== ide (Insulin-degrading enzyme), Danio rerio ==

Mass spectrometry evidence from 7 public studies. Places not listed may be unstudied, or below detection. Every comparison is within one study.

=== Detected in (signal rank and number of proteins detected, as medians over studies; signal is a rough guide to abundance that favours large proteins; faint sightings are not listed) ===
- PAC2 cells  no. 600 of 6400 (1 study)
- gastrointestinal tract  no. 370 of 1700 (1 study)
- sperm  no. 820 of 4700 (1 study)
- larval trunk  no. 1600 of 5700 (1 study)
- ventricle  no. 1800 of 5000 (1 study)
- atrium  no. 2000 of 5300 (1 study)
- embryo  no. 2000 of 3800 (1 study)
- liver  no. 2600 of 5200 (1 study)